Proteins co-immunoprecipitated with myc-tagged Nhp2 from Saccharomyces cerevisiae

Nhp2 is a core protein of the box H/ACA small nucleolar ribonucleoprotein, which, together with Cbf5, Gar1 and Nop10, guides pseudouridylation of ribosomal RNA. It has also been proposed to bind histone H2A methylated at glutamine 105, a mark enriched at the rDNA locus. Proteins were captured with an anti-myc antibody from lysates of budding yeast expressing Nhp2 fused to a myc tag, and compared with the same immunoprecipitation from control cells without the tagged bait.

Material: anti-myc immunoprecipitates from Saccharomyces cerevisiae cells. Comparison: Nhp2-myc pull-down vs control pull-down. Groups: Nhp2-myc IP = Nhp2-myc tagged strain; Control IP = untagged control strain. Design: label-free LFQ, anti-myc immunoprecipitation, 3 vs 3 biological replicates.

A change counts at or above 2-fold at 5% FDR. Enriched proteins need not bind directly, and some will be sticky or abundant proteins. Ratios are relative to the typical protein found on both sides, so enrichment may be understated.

Of 211 proteins compared, 96 were enriched.

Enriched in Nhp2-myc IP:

| Gene name | Protein id | Factor | Replicates agreeing | q |
| --- | --- | --- | --- | --- |
| GAR1 | P28007 | 160-fold | 3/3 | 4e-07 |
| NHP2 | P32495 | 47-fold | 3/3 | 2e-07 |
| CBF5 | P33322 | 38-fold | 3/3 | 4e-07 |
| NOP10 | Q6Q547 | 29-fold | 3/3 | 4e-07 |
| YRA1 | Q12159 | 18-fold | 3/3 | 4e-07 |
| RPL18B/RPL18A | P0CX50 | 17-fold | 3/3 | 2e-06 |
| RPP2B | P02400 | 15-fold | 3/3 | 2e-06 |
| RPP0 | P05317 | 9.6-fold | 3/3 | 2e-06 |
| RPL6A | Q02326 | 9.5-fold | 3/3 | 3e-05 |
| RPS1B | P23248 | 8.4-fold | 3/3 | 6e-05 |
| RPL16A | P26784 | 7.6-fold | 3/3 | 4e-06 |
| RPS2 | P25443 | 7.4-fold | 3/3 | 2e-05 |
| RPP2A | P05319 | 6.8-fold | 3/3 | 7e-05 |
| RPS8B/RPS8A | P0CX40 | 6.4-fold | 3/3 | 2e-07 |
| RPL8B | P29453 | 6.1-fold | 3/3 | 1e-05 |
| RPL19B/RPL19A | P0CX83 | 5.4-fold | 3/3 | 1e-06 |
| RPL16B | P26785 | 5.1-fold | 3/3 | 3e-06 |
| RPL4A | P10664 | 5.1-fold | 3/3 | 2e-06 |
| RPS11B/RPS11A | P0CX48 | 5.1-fold | 3/3 | 4e-07 |
| RPS4B/RPS4A | P0CX36 | 5-fold | 3/3 | 4e-07 |
| RPS9A/RPS9B | O13516 | 4.9-fold | 3/3 | 6e-07 |
| RPL33A | P05744 | 4.9-fold | 3/3 | 4e-06 |
| RPL17B | P46990 | 4.7-fold | 3/3 | 6e-07 |
| RPL25 | P04456 | 4.5-fold | 3/3 | 0.0005 |
| RPL6B | P05739 | 4.5-fold | 3/3 | 5e-06 |
| RPL10 | P41805 | 4.2-fold | 3/3 | 4e-07 |
| RPL21B | Q12672 | 4-fold | 3/3 | 2e-05 |
| HHF1 | P02309 | 4-fold | 3/3 | 2e-05 |
| RPL17A | P05740 | 3.9-fold | 3/3 | 3e-05 |
| RPL13B | P40212 | 3.8-fold | 3/3 | 2e-06 |
| RPL7A | P05737 | 3.7-fold | 3/3 | 2e-06 |
| RPL2B/RPL2A | P0CX46 | 3.6-fold | 3/3 | 2e-06 |
| RPS1A | P33442 | 3.5-fold | 3/3 | 4e-07 |
| RPL20B/RPL20A | P0CX24 | 3.5-fold | 3/3 | 5e-06 |
| RPS23B/RPS23A | P0CX30 | 3.5-fold | 3/3 | 2e-06 |
| RPL12B/RPL12A | P0CX54 | 3.5-fold | 3/3 | 0.0001 |
| RPL1B/RPL1A | P0CX44 | 3.3-fold | 3/3 | 0.0003 |
| RPL14B/RPL14A | P38754 | 3.3-fold | 3/3 | 5e-06 |
| RPL24A | P04449 | 3.3-fold | 3/3 | 1e-06 |
| VMA2 | P16140 | 3.2-fold | 3/3 | 0.0007 |
| RPS24B/RPS24A | P0CX32 | 3.1-fold | 3/3 | 1e-06 |
| RPS6B/RPS6A | P0CX38 | 2.9-fold | 3/3 | 3e-06 |
| RPS13 | P05756 | 2.9-fold | 3/3 | 3e-05 |
| RPL21A | Q02753 | 2.9-fold | 3/3 | 7e-06 |
| RPL42B/RPL42A | P0CX28 | 2.9-fold | 3/3 | 4e-05 |
| RPL3 | P14126 | 2.8-fold | 3/3 | 4e-06 |
| NSR1 | P27476 | 2.8-fold | 3/3 | 3e-05 |
| RPL30 | P14120 | 2.7-fold | 3/3 | 0.002 |
| RPP1A | P05318 | 2.7-fold | 3/3 | 0.003 |
| RPS15 | Q01855 | 2.6-fold | 3/3 | 2e-05 |
| RPL36B | O14455 | 2.5-fold | 3/3 | 1e-05 |
| RPL24B | P24000 | 2.5-fold | 3/3 | 0.001 |
| RPA190 | P10964 | 2.4-fold | 3/3 | 0.003 |
| RPS16B/RPS16A | P0CX52 | 2.4-fold | 3/3 | 9e-06 |
| RPL27A/RPL27B | P0C2H6 | 2.4-fold | 3/3 | 9e-06 |
| HTB1/HTB2 | P02293 | 2.2-fold | 3/3 | 0.0002 |
| RPL34A/RPL34B | P87262 | 2.2-fold | 3/3 | 0.0003 |

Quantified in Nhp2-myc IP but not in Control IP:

| Gene | Accession | Replicates detected |
| --- | --- | --- |
| PAB1 | P04147 | 3/3 |
| PRP43 | P53131 | 3/3 |
| RRP5 | Q05022 | 3/3 |
| PXR1 | P53335 | 3/3 |
| SRP40 | P32583 | 3/3 |
| PPN1 | Q04119 | 3/3 |
| NOP4 | P37838 | 3/3 |
| MAK16 | P10962 | 3/3 |
| BRX1 | Q08235 | 3/3 |
| NOC2 | P39744 | 3/3 |
| RPL37B | P51402 | 3/3 |
| UTP21 | Q06078 | 3/3 |
| EFT1 | P32324 | 3/3 |
| UTP4 | Q06679 | 3/3 |
| RLP24 | Q07915 | 3/3 |
| MRH1 | Q12117 | 3/3 |
| PWP1 | P21304 | 3/3 |
| SAM1 | P10659 | 3/3 |
| NOP12 | Q08208 | 3/3 |
| YGR283C | P53336 | 3/3 |
| RPL36A | P05745 | 3/3 |
| RPP1B | P10622 | 3/3 |
| RPL8A | P17076 | 3/3 |
| YMR310C | Q04867 | 3/3 |
| UTP11 | P34247 | 3/3 |
| NOP6 | Q07623 | 3/3 |
| NAN1 | Q02931 | 3/3 |
| NOG1 | Q02892 | 3/3 |
| TRM1 | P15565 | 3/3 |
| NOP13 | P53883 | 3/3 |
| MIS1 | P09440 | 3/3 |
| RRP1 | P35178 | 3/3 |
| HHO1 | P53551 | 3/3 |
| URA2 | P07259 | 3/3 |
| MPP10 | P47083 | 3/3 |
| IMP4 | P53941 | 3/3 |
| UTP18 | P40362 | 3/3 |
| NUG1 | P40010 | 3/3 |
| IMD4 | P50094 | 3/3 |

The four H/ACA core subunits, Gar1, Nhp2, Cbf5 and Nop10, lead the enrichment, as expected for an intact snoRNP pulled down through its Nhp2 subunit. Small subunit processome and nucleolar factors such as Rrp5, Utp21, Brx1, Noc2, Mak16 and Nop4 were detected only with the bait. Histones H4 and H2B were enriched with the bait and histone H1 was detected only with it, which could reflect an association with rDNA chromatin but may also be indirect. The many cytoplasmic ribosomal proteins are abundant and RNA-bound, so part of their enrichment may be indirect, carried through RNA rather than direct contact.